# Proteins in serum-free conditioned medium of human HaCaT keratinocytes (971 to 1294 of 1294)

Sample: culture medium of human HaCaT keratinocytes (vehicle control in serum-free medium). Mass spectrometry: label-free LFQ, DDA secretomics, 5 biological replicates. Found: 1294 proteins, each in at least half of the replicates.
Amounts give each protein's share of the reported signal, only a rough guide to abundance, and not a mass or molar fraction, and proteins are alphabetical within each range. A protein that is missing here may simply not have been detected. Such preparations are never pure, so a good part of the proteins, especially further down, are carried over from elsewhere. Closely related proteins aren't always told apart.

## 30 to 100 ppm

| symbol | description | annotated in |
| --- | --- | --- |
| ADAM15 | Disintegrin and metalloproteinase domain-containing protein 15 | endomembrane system and cell junction |
| CANX | Calnexin | endoplasmic reticulum and mitochondrion |
| CARS1 | Cysteine--tRNA ligase, cytoplasmic | cytoplasm |
| CD2AP | CD2-associated protein | cytoplasm and cytoskeleton |
| CFDP1 | Craniofacial development protein 1 | chromosome and centromere |
| COPA | Coatomer subunit alpha | cytoplasm and Golgi |
| DCTPP1 | dCTP pyrophosphatase 1 | mitochondrion and nucleus |
| DDX5 | Probable ATP-dependent RNA helicase DDX5 | nucleus and nucleolus |
| DNAJB1 | DnaJ homolog subfamily B member 1 | cytoplasm and nucleus |
| EIF1AX | Eukaryotic translation initiation factor 1A, X-chromosomal | cytoplasm |
| EML5 | Echinoderm microtubule-associated protein-like 5 | cytoplasm and cytoskeleton |
| EPPK1 | Epiplakin | cytoplasm and cytoskeleton |
| ERO1A | ERO1-like protein alpha | endoplasmic reticulum and Golgi |
| ESD | S-formylglutathione hydrolase | cytoplasm and cytoplasmic vesicle |
| FEN1 | Flap endonuclease 1 | nucleus and nucleolus |
| FGFR3 | Fibroblast growth factor receptor 3 | cell membrane and cytoplasmic vesicle |
| FUBP3 | Far upstream element-binding protein 3 | nucleus |
| G6PD | Glucose-6-phosphate 1-dehydrogenase | cytoplasm and cytosol |
| GNB1 | Guanine nucleotide-binding protein G(I)/G(S)/G(T) subunit beta-1 |  |
| HMBS | Porphobilinogen deaminase | cytoplasm and cytosol |
| HMOX2 | Heme oxygenase 2 | microsome membrane and endoplasmic reticulum |
| IL1RN | Interleukin-1 receptor antagonist protein | secreted and cytoplasm |
| IMUP | Immortalization up-regulated protein | nucleus |
| LIPG | Endothelial lipase | secreted |
| MYOF | Myoferlin | cell membrane and nucleus |
| NAA10 | N-alpha-acetyltransferase 10 | cytoplasm and nucleus |
| NANS | N-acetylneuraminate-9-phosphate synthase |  |
| NAXE | NAD(P)H-hydrate epimerase | mitochondrion and secreted |
| NDUFA8 | NADH dehydrogenase [ubiquinone] 1 alpha subcomplex subunit 8 | mitochondrion |
| NUFIP2 | FMR1-interacting protein NUFIP2 | nucleus and cytoplasm |
| NUP214 | Nuclear pore complex protein Nup214 | nucleus and nuclear pore complex |
| OLA1 | Obg-like ATPase 1 | cytoplasm and nucleus |
| OSTF1 | Osteoclast-stimulating factor 1 | cytoplasm |
| PDLIM4 | PDZ and LIM domain protein 4 | cytoplasm and cytoskeleton |
| PITPNA | Phosphatidylinositol transfer protein alpha isoform | cytoplasm and nucleus |
| PSMD1 | 26S proteasome non-ATPase regulatory subunit 1 |  |
| PSMD2 | 26S proteasome non-ATPase regulatory subunit 2 |  |
| PUF60 | Poly(U)-binding-splicing factor PUF60 | nucleus |
| PYM1 | Partner of Y14 and mago | cytoplasm and nucleus |
| RPE/RPEL1 | Ribulose-phosphate 3-epimerase |  |
| SEMA3C | Semaphorin-3C | secreted |
| SEMA3D | Semaphorin-3D | secreted |
| SEPTIN8 | Septin-8 | cytoplasm and cytoskeleton |
| SF3A2 | Splicing factor 3A subunit 2 | nucleus |
| SH3BGRL | Adapter SH3BGRL | cytoplasm and cytosol |
| SNW1 | SNW domain-containing protein 1 | nucleus |
| SRSF10 | Serine/arginine-rich splicing factor 10 | nucleus and cytoplasm |
| SRSF11 | Serine/arginine-rich splicing factor 11 | nucleus |
| STAU1 | Double-stranded RNA-binding protein Staufen homolog 1 | cytoplasm and rough endoplasmic reticulum |
| SUGT1 | Protein SGT1 homolog | cytoplasm and nucleus |
| TIPRL | TIP41-like protein | cytoplasm |
| TLN1 | Talin-1 | cell projection and ruffle membrane |
| TMEM132A | Transmembrane protein 132A | Golgi and endoplasmic reticulum |
| UQCRC2 | Cytochrome b-c1 complex subunit 2, mitochondrial | mitochondrion |
| VSNL1 | Visinin-like protein 1 |  |
| YLPM1 | YLP motif-containing protein 1 | nucleus |
| ZYX | Zyxin | cytoplasm and cytoskeleton |

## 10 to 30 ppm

| gene name | protein name | annotated in |
| --- | --- | --- |
| ABRACL | Costars family protein ABRACL |  |
| ACAT2 | Acetyl-CoA acetyltransferase, cytosolic | cytoplasm and cytosol |
| ACP1 | Low molecular weight phosphotyrosine protein phosphatase | cytoplasm |
| ACTR1A/ACTR1B | Alpha-centractin | cytoplasm and cytoskeleton |
| ADGRG1 | Adhesion G-protein coupled receptor G1 | cell membrane and secreted |
| ADH5 | Alcohol dehydrogenase class-3 | cytoplasm |
| AFAP1L2 | Actin filament-associated protein 1-like 2 | cytoplasm |
| AGA | N(4)-(beta-N-acetylglucosaminyl)-L-asparaginase | lysosome |
| ALPG/ALPP | Alkaline phosphatase, germ cell type | cell membrane |
| ANG | Angiogenin | secreted and nucleus |
| ANLN | Anillin | nucleus and cytoplasm |
| ANXA11 | Annexin A11 | cytoplasm and melanosome |
| ARCN1 | Coatomer subunit delta | cytoplasm and Golgi |
| ATAD3B/ATAD3A | ATPase family AAA domain-containing protein 3B | mitochondrion |
| ATP5F1E/ATP5F1EP2 | ATP synthase F(1) complex subunit epsilon, mitochondrial | mitochondrion |
| ATP6AP2 | Renin receptor | endoplasmic reticulum and lysosome |
| ATP6V1A | V-type proton ATPase catalytic subunit A | cytoplasm and cytosol |
| ATP6V1E1 | V-type proton ATPase subunit E 1 | apical cell membrane and cytoplasmic vesicle |
| ATP6V1F | V-type proton ATPase subunit F | cytoplasmic vesicle and secretory vesicle |
| BACC1 | BPTF-associated chromatin complex component 1 | nucleus |
| BAIAP2 | BAR/IMD domain-containing adapter protein 2 | cytoplasm and membrane |
| BCAS2 | Pre-mRNA-splicing factor SPF27 | nucleus and nucleolus |
| BGN | Biglycan | secreted and extracellular space |
| BLVRB | Flavin reductase (NADPH) | cytoplasm |
| BMP2 | Bone morphogenetic protein 2 | secreted |
| BMS1 | Ribosome biogenesis protein BMS1 homolog | nucleus and nucleolus |
| CCAR2 | Cell cycle and apoptosis regulator protein 2 | nucleus and cytoplasm |
| CCDC124 | Coiled-coil domain-containing protein 124 | cytoplasm and cytoskeleton |
| CCDC25 | Coiled-coil domain-containing protein 25 | cell membrane and endomembrane system |
| CCDC50 | Coiled-coil domain-containing protein 50 | cytoplasm |
| CGN | Cingulin | cell junction and tight junction |
| CHCHD2/CHCHD2P9 | Coiled-coil-helix-coiled-coil-helix domain-containing protein 2 | nucleus and mitochondrion |
| CHMP1A | Charged multivesicular body protein 1a | cytoplasm and endosome membrane |
| CHORDC1 | Cysteine and histidine-rich domain-containing protein 1 |  |
| CIRBP | Cold-inducible RNA-binding protein | nucleus and nucleoplasm |
| CLIC4 | Chloride intracellular channel protein 4 | cytoplasm and cytoskeleton |
| CLIP1 | CAP-Gly domain-containing linker protein 1 | cytoplasm and cytoskeleton |
| CLTC | Clathrin heavy chain 1 | cytoplasmic vesicle membrane and membrane |
| COL4A5 | Collagen alpha-5(IV) chain | secreted and extracellular space |
| COL6A1 | Collagen alpha-1(VI) chain | secreted and extracellular space |
| COPZ1 | Coatomer subunit zeta-1 | cytoplasm and Golgi |
| CPOX | Oxygen-dependent coproporphyrinogen-III oxidase, mitochondrial | mitochondrion |
| CREG1 | Protein CREG1 | secreted |
| CRKL | Crk-like protein |  |
| CRYBG1 | Beta/gamma crystallin domain-containing protein 1 |  |
| CSE1L | Exportin-2 | cytoplasm and nucleus |
| CSTF2 | Cleavage stimulation factor subunit 2 | nucleus |
| CTNND1 | Catenin delta-1 | cell junction and adherens junction |
| CXADR | Coxsackievirus and adenovirus receptor | cell membrane and basolateral cell membrane |
| CYRIB | CYFIP-related Rac1 interactor B | membrane and mitochondrion |
| DDAH1 | N(G),N(G)-dimethylarginine dimethylaminohydrolase 1 |  |
| DDX21 | Nucleolar RNA helicase 2 | nucleus and nucleolus |
| DDX42 | ATP-dependent RNA helicase DDX42 | cytoplasm and nucleus |
| DDX46 | Probable ATP-dependent RNA helicase DDX46 | nucleus and cajal body |
| DNAJB11 | DnaJ homolog subfamily B member 11 | endoplasmic reticulum |
| ECI1 | Enoyl-CoA delta isomerase 1, mitochondrial | mitochondrion |
| EFNA5 | Ephrin-A5 | cell membrane and membrane |
| EHD1 | EH domain-containing protein 1 | recycling endosome membrane and early endosome membrane |
| EIF2A | Eukaryotic translation initiation factor 2A |  |
| EIF4EBP1 | Eukaryotic translation initiation factor 4E-binding protein 1 | cytoplasm and nucleus |
| EIF6 | Eukaryotic translation initiation factor 6 | cytoplasm and nucleus |
| ELAVL1 | ELAV-like protein 1 | cytoplasm and nucleus |
| ELOB | Elongin-B | nucleus |
| EML4 | Echinoderm microtubule-associated protein-like 4 | cytoplasm and cytoskeleton |
| EPHB3 | Ephrin type-B receptor 3 | cell membrane and cell projection |
| ETF1 | Eukaryotic peptide chain release factor subunit 1 | cytoplasm |
| EXT1 | Exostosin-1 | Golgi and endoplasmic reticulum |
| EXT2 | Exostosin-2 | Golgi and endoplasmic reticulum |
| FAHD1 | Oxaloacetate tautomerase FAHD1, mitochondrial | mitochondrion and cytoplasm |
| FAM83H | Protein FAM83H | cytoplasm and cytoskeleton |
| FASN | Fatty acid synthase | cytoplasm and melanosome |
| FURIN | Furin | Golgi and cell membrane |
| G3BP2 | Ras GTPase-activating protein-binding protein 2 | cytoplasm and stress granule |
| GALNT7 | N-acetylgalactosaminyltransferase 7 | Golgi |
| GART | Trifunctional purine biosynthetic protein adenosine-3 |  |
| GCLM | Glutamate--cysteine ligase regulatory subunit |  |
| GNG12 | Guanine nucleotide-binding protein G(I)/G(S)/G(O) subunit gamma-12 | cell membrane |
| GSPT1/GSPT2 | Eukaryotic peptide chain release factor GTP-binding subunit ERF3A |  |
| GSS | Glutathione synthetase |  |
| HAGH | Hydroxyacylglutathione hydrolase, mitochondrial | mitochondrion and cytoplasm |
| HDAC1/HDAC2 | Histone deacetylase 1 | nucleus |
| HDGFL2 | Hepatoma-derived growth factor-related protein 2 | nucleus and cytoplasm |
| HIBADH | 3-hydroxyisobutyrate dehydrogenase, mitochondrial | mitochondrion |
| HNRNPH3 | Heterogeneous nuclear ribonucleoprotein H3 | nucleus |
| HTRA1 | Serine protease HTRA1 | cell membrane and secreted |
| IFI16 | Gamma-interferon-inducible protein 16 | nucleus and cytoplasm |
| IFI30 | Gamma-interferon-inducible lysosomal thiol reductase | secreted and lysosome |
| IGF2 | Insulin-like growth factor 2 | secreted |
| IGF2R | Cation-independent mannose-6-phosphate receptor | Golgi and endosome membrane |
| IGFBP4 | Insulin-like growth factor-binding protein 4 | secreted |
| IL18 | Interleukin-18 | cytoplasm and cytosol |
| IMMT | MICOS complex subunit MIC60 | mitochondrion |
| IMPDH2 | Inosine-5'-monophosphate dehydrogenase 2 | cytoplasm and nucleus |
| IPO5 | Importin-5 | cytoplasm and nucleus |
| IPO7 | Importin-7 | cytoplasm and nucleus |
| ISG15 | Ubiquitin-like protein ISG15 | cytoplasm and secreted |
| JAG2 | Protein jagged-2 | membrane |
| KITLG | Kit ligand | cell membrane and cytoplasm |
| KPNA2 | Importin subunit alpha-1 | cytoplasm and nucleus |
| KRT6B | Keratin, type II cytoskeletal 6B |  |
| LARP1 | La-related protein 1 | cytoplasm and cytoplasmic granule |
| LCN2 | Neutrophil gelatinase-associated lipocalin | secreted and cytoplasmic granule lumen |
| LRRC47 | Leucine-rich repeat-containing protein 47 |  |
| LSM4 | U6 snRNA-associated Sm-like protein LSm4 | nucleus |
| LTBP3 | Latent-transforming growth factor beta-binding protein 3 | secreted and extracellular space |
| LZTFL1 | Leucine zipper transcription factor-like protein 1 | cytoplasm |
| MAP7D1 | MAP7 domain-containing protein 1 | cytoplasm and cytoskeleton |
| MAPK1 | Mitogen-activated protein kinase 1 | cytoplasm and cytoskeleton |
| MET | Hepatocyte growth factor receptor | membrane and secreted |
| NAA50 | N-alpha-acetyltransferase 50 | cytoplasm and nucleus |
| NARS1 | Asparagine--tRNA ligase, cytoplasmic | cytoplasm |
| NDRG1 | Protein NDRG1 | cytoplasm and cytosol |
| NDUFA7 | NADH dehydrogenase [ubiquinone] 1 alpha subcomplex subunit 7 | mitochondrion |
| NDUFB10 | NADH dehydrogenase [ubiquinone] 1 beta subcomplex subunit 10 | mitochondrion |
| NELFE | Negative elongation factor E | nucleus and chromosome |
| NFASC | Neurofascin | cell membrane and cell junction |
| NIF3L1 | NIF3-like protein 1 | cytoplasm and nucleus |
| NMI | N-myc-interactor | cytoplasm and nucleus |
| NMT1 | Glycylpeptide N-tetradecanoyltransferase 1 | cytoplasm and cytosol |
| NOP58 | Nucleolar protein 58 | nucleus and nucleolus |
| NQO1 | NAD(P)H dehydrogenase [quinone] 1 | cytoplasm and cytosol |
| NUP153 | Nuclear pore complex protein Nup153 | nucleus and nuclear pore complex |
| NUP50 | Nuclear pore complex protein Nup50 | nucleus and nuclear pore complex |
| OCLN | Occludin | cell membrane and cell junction |
| OGFR | Opioid growth factor receptor | cytoplasm and nucleus |
| OSBP | Oxysterol-binding protein 1 | cytoplasm and cytosol |
| PAPLN | Papilin | secreted |
| PBDC1 | Protein PBDC1 |  |
| PEX19 | Peroxisomal biogenesis factor 19 | cytoplasm and peroxisome |
| PFAS | Phosphoribosylformylglycinamidine synthase | cytoplasm |
| PFDN5 | Prefoldin subunit 5 | nucleus and cytoplasm |
| PGLYRP4 | Peptidoglycan recognition protein 4 | secreted |
| PGRMC1 | Membrane-associated progesterone receptor component 1 | microsome membrane and smooth endoplasmic reticulum membrane |
| PINLYP | phospholipase A2 inhibitor and Ly6/PLAUR domain-containing protein | secreted |
| PLXDC2 | Plexin domain-containing protein 2 | membrane |
| PML | Protein PML | nucleus and nucleoplasm |
| PODXL | Podocalyxin | apical cell membrane and cell projection |
| POLR2A | DNA-directed RNA polymerase II subunit RPB1 | nucleus and cytoplasm |
| PPIE | Peptidyl-prolyl cis-trans isomerase E | nucleus |
| PPP1CA | Serine/threonine-protein phosphatase PP1-alpha catalytic subunit | cytoplasm and nucleus |
| PPP1R12A | Protein phosphatase 1 regulatory subunit 12A | cytoplasm and cytoskeleton |
| PPP1R7 | Protein phosphatase 1 regulatory subunit 7 | nucleus |
| PPP2CA | Serine/threonine-protein phosphatase 2A catalytic subunit alpha isoform | cytoplasm and nucleus |
| PRCC | Proline-rich protein PRCC | nucleus |
| PSMB2 | Proteasome subunit beta type-2 | cytoplasm and nucleus |
| PSMB3 | Proteasome subunit beta type-3 | cytoplasm and nucleus |
| PSMC2 | 26S proteasome regulatory subunit 7 | cytoplasm |
| PSMC6 | 26S proteasome regulatory subunit 10B | cytoplasm and nucleus |
| PSMD4 | 26S proteasome non-ATPase regulatory subunit 4 |  |
| PSME3IP1 | PSME3-interacting protein | nucleus |
| PURB | Transcriptional regulator protein Pur-beta | nucleus |
| PXDN | Peroxidasin homolog | secreted and extracellular space |
| PXN | Paxillin | cytoplasm and cytoskeleton |
| RAD23A | UV excision repair protein RAD23 homolog A | nucleus |
| RAD50 | DNA repair protein RAD50 | nucleus and chromosome |
| RALA/RALB | Ras-related protein Ral-A | cell membrane and cleavage furrow |
| RANGAP1 | Ran GTPase-activating protein 1 | cytoplasm and nucleus |
| RBM14 | RNA-binding protein 14 | nucleus and nucleolus |
| RBM17 | Splicing factor 45 | nucleus |
| REXO2 | Oligoribonuclease, mitochondrial | mitochondrion and cytoplasm |
| RMDN1 | Regulator of microtubule dynamics protein 1 | cytoplasm and cytoskeleton |
| RNASE1 | Ribonuclease pancreatic | secreted |
| RNH1 | Ribonuclease inhibitor | cytoplasm and nucleus |
| RRP15 | RRP15-like protein |  |
| RTRAF | RNA transcription, translation and transport factor protein | nucleus and cytoplasm |
| SAMD9 | Sterile alpha motif domain-containing protein 9 | cytoplasm |
| SARS1 | Serine--tRNA ligase, cytoplasmic | cytoplasm and nucleus |
| SCEL | Sciellin | cytoplasm and membrane |
| SEC13 | Protein SEC13 homolog | cytoplasmic vesicle and copii-coated vesicle membrane |
| SEC61B | Protein transport protein Sec61 subunit beta | endoplasmic reticulum |
| SEMA6D | Semaphorin-6D | cell membrane and cytoplasm |
| SH3GL1 | Endophilin-A2 | cytoplasm and early endosome membrane |
| SHMT1 | Serine hydroxymethyltransferase, cytosolic | cytoplasm |
| SHMT2 | Serine hydroxymethyltransferase, mitochondrial | mitochondrion and cytoplasm |
| SKP1 | S-phase kinase-associated protein 1 |  |
| SLC25A5/SLC25A6/SLC25A4 | ADP/ATP translocase 2 | mitochondrion and membrane |
| SMARCE1 | SWI/SNF-related matrix-associated actin-dependent regulator of chromatin subfamily E member 1 | nucleus |
| SND1 | Staphylococcal nuclease domain-containing protein 1 | cytoplasm and nucleus |
| SNRNP200 | U5 small nuclear ribonucleoprotein 200 kDa helicase | nucleus |
| SNRPG/SNRPGP15 | Small nuclear ribonucleoprotein G | cytoplasm and cytosol |
| SOX15 | Transcription factor SOX-15 | nucleus |
| SRI | Sorcin | cytoplasm and sarcoplasmic reticulum membrane |
| SRSF6/SRSF4 | Serine/arginine-rich splicing factor 6 | nucleus |
| STK24 | Serine/threonine-protein kinase 24 | cytoplasm and nucleus |
| STX7 | Syntaxin-7 | early endosome membrane |
| SWAP70 | Switch-associated protein 70 | cytoplasm and cell membrane |
| TARS1 | Threonine--tRNA ligase 1, cytoplasmic | cytoplasm |
| TCERG1 | Transcription elongation regulator 1 | nucleus |
| TECR | Very-long-chain enoyl-CoA reductase | endoplasmic reticulum |
| TFAM | Transcription factor A, mitochondrial | mitochondrion |
| TFG | Protein TFG | endoplasmic reticulum |
| TJP1 | Tight junction protein 1 | cell membrane and cell junction |
| TMA7 | Translation machinery-associated protein 7 |  |
| TNC | Tenascin | secreted and extracellular space |
| TOP2A | DNA topoisomerase 2-alpha | cytoplasm and nucleus |
| TOR1AIP1 | Torsin-1A-interacting protein 1 | nucleus |
| TSKU | Tsukushi | secreted |
| TTN | Titin | cytoplasm and nucleus |
| TUFM | Elongation factor Tu, mitochondrial | mitochondrion |
| TXLNA | Alpha-taxilin |  |
| UBE2N/UBE2NL | Ubiquitin-conjugating enzyme E2 N | nucleus and cytoplasm |
| USO1 | General vesicular transport factor p115 | cytoplasm and cytosol |
| USP14 | Ubiquitin carboxyl-terminal hydrolase 14 | cytoplasm and cell membrane |
| VEGFA | Vascular endothelial growth factor A, long form | cytoplasm and nucleus |
| VPS4B | Vacuolar protein sorting-associated protein 4B | late endosome membrane |
| WBP11 | WW domain-binding protein 11 | nucleus and cytoplasm |
| WDR5 | WD repeat-containing protein 5 | nucleus |
| ZC3HAV1 | Zinc finger CCCH-type antiviral protein 1 | cytoplasm and nucleus |
| ZRANB2 | Zinc finger Ran-binding domain-containing protein 2 | nucleus |

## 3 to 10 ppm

| gene | name | annotated in |
| --- | --- | --- |
| ACO2 | Aconitate hydratase, mitochondrial | mitochondrion |
| AGFG1 | Arf-GAP domain and FG repeat-containing protein 1 | nucleus and cytoplasmic vesicle |
| AHSA1 | Activator of 90 kDa heat shock protein ATPase homolog 1 | cytoplasm and cytosol |
| APOE | Apolipoprotein E | secreted and extracellular space |
| B4GALT5 | Beta-1,4-galactosyltransferase 5 | Golgi |
| CBR3 | Carbonyl reductase [NADPH] 3 | cytoplasm |
| CHRAC1 | Chromatin accessibility complex protein 1 | nucleus |
| COPS8 | COP9 signalosome complex subunit 8 | cytoplasm and nucleus |
| CSNK2B | Casein kinase II subunit beta | nucleus |
| DARS1 | Aspartate--tRNA ligase, cytoplasmic | cytoplasm and cytosol |
| DCN | Decorin | secreted and extracellular space |
| DCPS | m7GpppX diphosphatase | cytoplasm and nucleus |
| DNAJA1 | DnaJ homolog subfamily A member 1 | membrane and cytoplasm |
| DNAJA2 | DnaJ homolog subfamily A member 2 | membrane |
| DPM1 | Dolichol-phosphate mannosyltransferase subunit 1 | endoplasmic reticulum |
| EFHD2 | EF-hand domain-containing protein D2 | membrane raft |
| EFTUD2 | 116 kDa U5 small nuclear ribonucleoprotein component | nucleus |
| FARSB | Phenylalanine--tRNA ligase beta subunit | cytoplasm |
| FKBP2 | Peptidyl-prolyl cis-trans isomerase FKBP2 | endoplasmic reticulum |
| GARS1 | Glycine--tRNA ligase | cytoplasm and cell projection |
| GBP1 | Guanylate-binding protein 1 | cytoplasmic vesicle membrane and Golgi |
| GLG1 | Golgi apparatus protein 1 | Golgi and cytoplasm |
| GTF2F2 | General transcription factor IIF subunit 2 | nucleus |
| HIBCH | 3-hydroxyisobutyryl-CoA hydrolase, mitochondrial | mitochondrion |
| ITGA3 | Integrin alpha-3 | cell membrane and cell projection |
| KLK14 | Kallikrein-14 | secreted and extracellular space |
| KPNA4 | Importin subunit alpha-3 | cytoplasm and nucleus |
| LAMP2 | Lysosome-associated membrane glycoprotein 2 | lysosome and endosome membrane |
| LYZ | Lysozyme C | secreted |
| MEA1 | Male-enhanced antigen 1 |  |
| MRPS7 | Small ribosomal subunit protein uS7m | mitochondrion |
| MYBBP1A | Myb-binding protein 1A | cytoplasm and nucleus |
| NECTIN2 | Nectin-2 | cell membrane |
| PABPC4 | Polyadenylate-binding protein 4 | cytoplasm |
| PAFAH1B1 | Platelet-activating factor acetylhydrolase IB subunit beta | cytoplasm and cytoskeleton |
| PDLIM5 | PDZ and LIM domain protein 5 | postsynaptic density and presynapse |
| PFKP | ATP-dependent 6-phosphofructokinase, platelet type | cytoplasm |
| PPP1R13L | RelA-associated inhibitor | cytoplasm and nucleus |
| PPP5C | Serine/threonine-protein phosphatase 5 | nucleus and cytoplasm |
| PQBP1 | Polyglutamine-binding protein 1 | nucleus and cytoplasmic granule |
| PRCP | Lysosomal Pro-X carboxypeptidase | lysosome |
| PSMB10 | Proteasome subunit beta type-10 | cytoplasm and nucleus |
| RAB1A | Ras-related protein Rab-1A | Golgi and endoplasmic reticulum |
| RAB1B/RAB1C | Ras-related protein Rab-1B | cytoplasm and membrane |
| ROBO1 | Roundabout homolog 1 | cell membrane and cell projection |
| SBSN | Suprabasin | secreted |
| SEC62 | Translocation protein SEC62 | endoplasmic reticulum |
| SHTN1 | Shootin-1 | perikaryon and cell projection |
| SMC2 | Structural maintenance of chromosomes protein 2 | nucleus and cytoplasm |
| SMC3 | Structural maintenance of chromosomes protein 3 | nucleus and chromosome |
| SPAG9 | C-Jun-amino-terminal kinase-interacting protein 4 | cytoplasm and perinuclear region |
| SRPRB | Signal recognition particle receptor subunit beta | endoplasmic reticulum |
| SSNA1 | Microtubule nucleation factor SSNA1 | nucleus and cytoplasm |
| SVIL | Supervillin | cell membrane and cytoplasm |
| TOMM34 | Mitochondrial import receptor subunit TOM34 | cytoplasm and mitochondrion |
| TRIR | Telomerase RNA component interacting RNase |  |
| WNT10A | Protein Wnt-10a | secreted and extracellular space |
| ZC3H4 | Zinc finger CCCH domain-containing protein 4 | chromosome |